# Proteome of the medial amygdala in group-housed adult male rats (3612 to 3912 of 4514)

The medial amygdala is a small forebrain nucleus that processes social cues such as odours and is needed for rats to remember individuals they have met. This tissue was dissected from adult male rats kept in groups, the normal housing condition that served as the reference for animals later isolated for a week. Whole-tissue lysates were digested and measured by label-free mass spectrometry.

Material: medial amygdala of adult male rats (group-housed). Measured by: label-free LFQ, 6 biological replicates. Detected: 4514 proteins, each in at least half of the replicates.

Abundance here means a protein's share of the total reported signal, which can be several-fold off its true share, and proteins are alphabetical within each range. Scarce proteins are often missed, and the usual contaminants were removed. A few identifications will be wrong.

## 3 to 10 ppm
A0A0U1RRV0
Abca1 – ATP binding cassette subfamily A member 1
Abhd17b – Alpha/beta hydrolase domain-containing protein 17B
Abhd4 – (Lyso)-N-acylphosphatidylethanolamine lipase
AC139642.2 – Uncharacterized protein
Acadsb – Short/branched chain specific acyl-CoA dehydrogenase, mitochondrial
Ache – Acetylcholinesterase
Acp2 – Lysosomal acid phosphatase
Adgrb2 – Adhesion G protein-coupled receptor B2
Agpat5
Akap10 – A-kinase anchoring protein 10
Aktip – AKT-interacting protein
Alpl – Alkaline phosphatase, tissue-nonspecific isozyme
Anpep – Aminopeptidase N
Anxa4 – Annexin A4
Arhgdib
Arhgef11 – Rho guanine nucleotide exchange factor 11
Arrb2 – Beta-arrestin-2
Ascl3 – TMEM9 domain family, member B
Atg4b – Cysteine protease ATG4B
Bag3
Bag4
Bcat2 – Branched-chain-amino-acid aminotransferase, mitochondrial
Bcl2l1 – Bcl-2-like protein 1
Bcl2l2 – Bcl-2-like protein 2
Bltp1 – Bridge-like lipid transfer protein family member 1
Brinp2 – BMP/retinoic acid-inducible neural-specific protein 2
Brk1 – Protein BRICK1
Bscl2 – Seipin
C18h18orf63 – Similar to human chromosome 18 open reading frame 63
C1h11orf58 – Small acidic protein
Cbx1 – Chromobox 1
Ccdc124 – Coiled-coil domain containing 124
Ccm2 – CCM2 scaffold protein
Ccz1 – CCZ1 homolog, vacuolar protein trafficking and biogenesis associated
Cd151 – CD151 antigen
Cd82 – CD82 antigen
Cdh10 – Cadherin 10
Cdh11 – Cadherin 11
Celsr2 – Cadherin EGF LAG seven-pass G-type receptor 2
Cep41 – Centrosomal protein of 41 kDa
Cfh
Chga – Chromogranin-A
Chn1 – N-chimaerin
Cnnm1 – Metal transporter
Commd2 – COMM domain containing 2
Cox15 – Cytochrome c oxidase assembly homolog COX15
Cpeb2 – Cytoplasmic polyadenylation element binding protein 2
Cplx1 – Complexin-1
Crabp1 – Cellular retinoic acid-binding protein 1
Csnk1g1 – Casein kinase I isoform gamma-1
Ctps1 – CTP synthase
Ctsz – Cathepsin Z
Cx3cl1 – Fractalkine
Cybc1 – Cytochrome b-245 chaperone 1
Cyp51a1 – Lanosterol 14-alpha demethylase
Dap3 – Small ribosomal subunit protein mS29
Dctn5 – Dynactin subunit 5
Ddx23 – RNA helicase
Degs1 – Sphingolipid delta(4)-desaturase DES1
Dennd5a – DENN domain-containing protein 5A
Dnajb12 – DnaJ (Hsp40) homolog, subfamily B, member 12
Dnajb14 – DnaJ homolog subfamily B member 14
Dnajc16 – DnaJ homolog subfamily C member 16
Dnph1 – 5-hydroxymethyl-dUMP N-hydrolase
Ecsit – Evolutionarily conserved signaling intermediate in Toll pathway, mitochondrial
Eef1e1
Ehd2 – EH domain-containing protein 2
Eif2b1 – Translation initiation factor eIF2B subunit alpha
Eif2s3y – Eukaryotic translation initiation factor 2 subunit 3, Y-linked
Eif3m – Eukaryotic translation initiation factor 3 subunit M
Entpd3 – Ectonucleoside triphosphate diphosphohydrolase 3
Entpd6 – Ectonucleoside triphosphate diphosphohydrolase 6
Eps15 – Epidermal growth factor receptor pathway substrate 15
Erbb4 – Receptor tyrosine-protein kinase erbB-4
Erg28 – Ergosterol biosynthesis 28 homolog
Ermp1 – Endoplasmic reticulum metallopeptidase 1
Esyt1 – Extended synaptotagmin-1
F7F163
Fads2 – Acyl-CoA 6-desaturase
Fam234b – Protein FAM234B
Fam81a – Protein FAM81A
Fcsk – Fucose kinase
Flnc – Filamin-C
Fn1 – Fibronectin
Fnta – Protein farnesyltransferase/geranylgeranyltransferase type-1 subunit alpha
Fntb – Protein farnesyltransferase subunit beta
Fubp3 – Far upstream element binding protein 3
Gabra4 – Gamma-aminobutyric acid receptor subunit alpha-4
Gca – Grancalcin
Ggps1 – Geranylgeranyl pyrophosphate synthase
Glrb – Glycine receptor subunit beta
Golga5 – Golgin subfamily A member 5
Gpr162 – G protein-coupled receptor 162
Grb10 – Growth factor receptor-bound protein 10
Gria4 – Glutamate receptor 4
Grik3 – Glutamate receptor ionotropic, kainate 3
Grin2a – Glutamate receptor ionotropic, NMDA 2A
Grin3a – Glutamate receptor ionotropic, NMDA 3A
Gspt2 – G1 to S phase transition 2
Gstm2 – Glutathione S-transferase Mu 2
Hax1 – HCLS1-associated protein X-1
Hcn2 – Potassium/sodium hyperpolarization-activated cyclic nucleotide-gated channel 2
Heatr5b – HEAT repeat-containing protein 5B
Homer2 – Homer protein homolog 2
Hs2st1 – Heparan sulfate 2-O-sulfotransferase 1
Hspbp1 – Hsp70-binding protein 1
Hyi – Hydroxypyruvate isomerase
Igf2r – Cation-independent mannose-6-phosphate receptor
Ighmbp2 – DNA-binding protein SMUBP-2
Ip6k1 – Inositol hexakisphosphate kinase 1
Ipcef1 – Interactor protein for cytohesin exchange factors 1
Iqub – IQ motif and ubiquitin-like domain-containing protein
Isca1 – Iron-sulfur cluster assembly 1 homolog, mitochondrial
Itgam – Integrin subunit alpha D
Jam2
Jam3 – Junctional adhesion molecule C
Jph4 – Junctophilin-4
Kcna3 – Potassium voltage-gated channel subfamily A member 3
Kcnd3 – A-type voltage-gated potassium channel KCND3
Kcnj3 – G protein-activated inward rectifier potassium channel 1
Kif21b – Kinesin-like protein KIF21B
Kit – Tyrosine-protein kinase receptor
Lamtor2 – Late endosomal/lysosomal adaptor, MAPK and MTOR activator 2
Larp6 – La ribonucleoprotein 6, translational regulator
Lgi3 – Leucine-rich repeat LGI family, member 3
LOC100909715
Lrfn1 – Leucine-rich repeat and fibronectin type III domain-containing protein 1
Lyn – Tyrosine-protein kinase Lyn
Lyrm7 – Complex III assembly factor LYRM7
Lzts1 – Leucine zipper putative tumor suppressor 1
Lzts3 – Leucine zipper putative tumor suppressor 3
Maged1 – Melanoma-associated antigen D1
Magmas-ps1 – Mitochondrial import inner membrane translocase subunit TIM16
Map3k5 – mitogen-activated protein kinase kinase kinase
Mbnl2 – Muscleblind-like protein 2
Megf9 – Multiple epidermal growth factor-like domains protein 9
Memo1 – Protein MEMO1
Mfap1a – Microfibrillar-associated protein 1A
Mfsd6 – Major facilitator superfamily domain-containing protein 6
Mib1 – E3 ubiquitin-protein ligase MIB1
Miga1 – Mitoguardin 1
Mipep – Mitochondrial intermediate peptidase
Moxd1 – Monooxygenase, DBH-like 1
Mrpl13 – Mitochondrial ribosomal protein L13
Mrpl16 – Large ribosomal subunit protein uL16m
Mrpl27 – Mitochondrial ribosomal protein L27
Mrpl32 – Large ribosomal subunit protein bL32m
Mrpl40 – Large ribosomal subunit protein mL40
Mrps10 – Small ribosomal subunit protein uS10m
Mrps2 – Mitochondrial ribosomal protein S2
Mrps23 – Small ribosomal subunit protein mS23
Mrps35 – Mitochondrial ribosomal protein S35
Mrps9
Msrb2 – Methionine-R-sulfoxide reductase B2, mitochondrial
Mtrf1l – Peptide chain release factor 1-like, mitochondrial
Mxra7 – Matrix remodeling associated 7
Mybbp1a – Myb-binding protein 1A
Naa25 – N-alpha-acetyltransferase 25, NatB auxiliary subunit
Naa35 – N-alpha-acetyltransferase 35, NatC auxiliary subunit
Nacad – NAC alpha domain containing
Naga – Alpha-N-acetylgalactosaminidase
Nap1l5 – Nucleosome assembly protein 1-like 5
Naprt – Nicotinate phosphoribosyltransferase
Nat14
Ncor1 – Nuclear receptor co-repressor 1
Ndufaf2 – NADH:ubiquinone oxidoreductase complex assembly factor 2
Ndufaf4 – NADH dehydrogenase [ubiquinone] 1 alpha subcomplex assembly factor 4
Neto2 – Neuropilin and tolloid-like protein 2
Ngly1 – Peptide-N(4)-(N-acetyl-beta-glucosaminyl)asparagine amidase
Nhsl1 – NHS-like 1
Nif3l1 – NIF3-like protein 1
Npl – N-acetylneuraminate lyase
Nrk – non-specific serine/threonine protein kinase
Ntrk3 – NT-3 growth factor receptor
Nup54 – Nuclear pore complex protein Nup54
Olfm2 – Noelin-2
P33monox – Putative monooxygenase p33MONOX
Pak5 – Serine/threonine-protein kinase PAK 5
Paox
Pcdhga7
Pcid2 – PCI domain-containing protein 2
Pcsk1 – Neuroendocrine convertase 1
Pds5b – Sister chromatid cohesion protein PDS5 homolog B
Pigt – Phosphatidylinositol glycan anchor biosynthesis, class T
Pikfyve – 1-phosphatidylinositol 3-phosphate 5-kinase
Pin4 – Peptidyl-prolyl cis-trans isomerase
Pip5k1a – Phosphatidylinositol 4-phosphate 5-kinase type-1 alpha
Poglut1 – Protein O-glucosyltransferase 1
Poldip3 – DNA polymerase delta interacting protein 3
Polr2a – DNA-directed RNA polymerase
Ppat – Amidophosphoribosyltransferase
Ppfia1 – PTPRF interacting protein alpha 1
Ppip5k1 – Inositol hexakisphosphate and diphosphoinositol-pentakisphosphate kinase 1
Ppp1r1a – Protein phosphatase 1 regulatory subunit 1A
Ppp2r5a – Serine/threonine-protein phosphatase 2A 56 kDa regulatory subunit
Prkcd – Protein kinase C delta type
Prpf6 – Pre-mRNA-processing factor 6
Prrc2b – Proline-rich coiled-coil 2B
Psph – Phosphoserine phosphatase
Ptges2 – Prostaglandin E synthase 2
Ptma – Prothymosin alpha
Ptms – Parathymosin
Ptp4a1 – Protein tyrosine phosphatase type IVA 1
Ptprj – Protein-tyrosine-phosphatase
Pum1 – Pumilio homolog 1
Pum2 – Pumilio RNA-binding family member 2
Purg – Purine-rich element binding protein G
Qng1 – Queuosine 5'-phosphate N-glycosylase/hydrolase
Rab13 – Ras-related protein Rab-13
Rab22a – RAB22A, member RAS oncogene family
Ranbp10 – RAN binding protein 10
Rbm12 – RNA-binding protein 12
Rcc1 – Regulator of chromosome condensation 1
Renbp – N-acylglucosamine 2-epimerase
Reps1 – RALBP1 associated Eps domain containing 1
Rfk
RGD1302996 – Uncharacterized protein C6orf136 homolog
Rgs10 – Regulator of G-protein signaling 10
Rnf141 – RING finger protein 141
Rnf170
Rps6kc1 – non-specific serine/threonine protein kinase
Rsu1 – Ras suppressor protein 1
RT1-A2 – RT1 class I, A2
Sdk2 – Sidekick cell adhesion molecule 2
Sec11c – Signal peptidase complex catalytic subunit SEC11C
Serinc1 – Serine incorporator 1
Setd3 – Actin-histidine N-methyltransferase
Slc13a5 – Na(+)/citrate cotransporter
Slc35g2 – Solute carrier family 35 member G2
Slc4a1ap – Solute carrier family 4 member 1 adaptor protein
Slc9a7 – Sodium/hydrogen exchanger
Slirp – SRA stem-loop-interacting RNA-binding protein, mitochondrial
Slitrk1 – SLIT and NTRK-like family, member 1
Sltm – SAFB-like transcription modulator
Smad2 – Mothers against decapentaplegic homolog 2
Smarca5
Smarce1 – SWI/SNF-related matrix-associated actin-dependent regulator of chromatin subfamily E member 1
Smim26 – Small integral membrane protein 26
Snap23 – Synaptosomal-associated protein 23
Snrpf – Small nuclear ribonucleoprotein F
Snw1 – SNW domain-containing protein 1
Sqor – Sulfide:quinone oxidoreductase, mitochondrial
Srp9 – Signal recognition particle 9 kDa protein
Srsf6 – Serine/arginine-rich splicing factor 6
Stau2 – Double-stranded RNA-binding protein Staufen homolog 2
Steap3 – Metalloreductase STEAP3
Stk11 – Serine/threonine-protein kinase STK11
Stx16 – Syntaxin 16
Stx8 – Syntaxin-8
Svip – Small VCP/p97-interacting protein
Sytl5 – Synaptotagmin-like protein 5
Tab1 – TGF-beta-activated kinase 1 and MAP3K7-binding protein 1
Taf15 – TATA-box binding protein associated factor 15
Tapt1
Tars3 – threonine--tRNA ligase
Tatdn1 – Deoxyribonuclease TATDN1
Tbc1d17
Tbcel – Tubulin-specific chaperone cofactor E-like protein
Tbl1x
Tbl2
Tesc – Calcineurin B homologous protein 3
Tex2 – Testis expressed 2
Tmcc1 – Transmembrane and coiled-coil domain family 1
Tmco1 – Calcium load-activated calcium channel
Tmem106b – Transmembrane protein 106B
Tmem132e – Transmembrane protein 132E
Tmem181 – RGD1566403 protein
Tmem256 – Transmembrane protein 256
Tmem43 – Transmembrane protein 43
Tmem87a – Transmembrane protein 87A
Tmub1 – Transmembrane and ubiquitin-like domain-containing protein 1
Tph2 – Tryptophan 5-hydroxylase 2
Trip12 – E3 ubiquitin-protein ligase TRIP12
Trnt1 – CCA tRNA nucleotidyltransferase 1, mitochondrial
Tsc22d2 – TSC22 domain family, member 2
Tspan6 – Tetraspanin
Tspan7 – Tetraspanin
Ttbk1 – non-specific serine/threonine protein kinase
Ube2a – Ubiquitin-conjugating enzyme E2A
Ube2e2
Ube2q1 – E2 ubiquitin-conjugating enzyme
Ubqln4 – Ubiquilin-4
Uck1 – Uridine-cytidine kinase
Unc5d – Netrin receptor UNC5D
Upf3b – UPF3B, regulator of nonsense mediated mRNA decay
Uros – Uroporphyrinogen III synthase
Usp4 – Ubiquitin carboxyl-terminal hydrolase 4
Usp48 – Ubiquitin carboxyl-terminal hydrolase 48
Vasp – Vasodilator-stimulated phosphoprotein
Vmp1 – Vacuole membrane protein 1
Vps25 – Vacuolar protein-sorting-associated protein 25
Vps37a
Vti1a – Vesicle transport through interaction with t-SNAREs homolog 1A
Wbp11 – WW domain-binding protein 11
Wdr45b – WD repeat domain phosphoinositide-interacting protein 3
Wdr5 – WD repeat-containing protein 5
Zc3h15 – Zinc finger CCCH domain-containing protein 15
Zfp483
Zfp638 – Zinc finger protein 638
Zyg11b – Zyg-11 family member B, cell cycle regulator